Os08g0566000 – Os08g0566000 protein, Oryza sativa

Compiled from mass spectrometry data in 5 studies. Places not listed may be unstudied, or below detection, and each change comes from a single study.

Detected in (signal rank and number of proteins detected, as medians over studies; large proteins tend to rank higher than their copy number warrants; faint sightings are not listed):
• leaf | no. 2500 of 7800 (3 studies, 1900 to 3400)
• seedling | no. 2200 of 4200 (1 study)
• seed | no. 3200 of 6000 (1 study)
• shoot (Oryza sativa with Rhizoctonia solani) | no. 2800 of 4300 (1 study)
• shoot | no. 2900 of 4300 (1 study)

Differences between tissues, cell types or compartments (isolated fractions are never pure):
• Oryza sativa; seed vs leaf: 1.6× lower (n=3)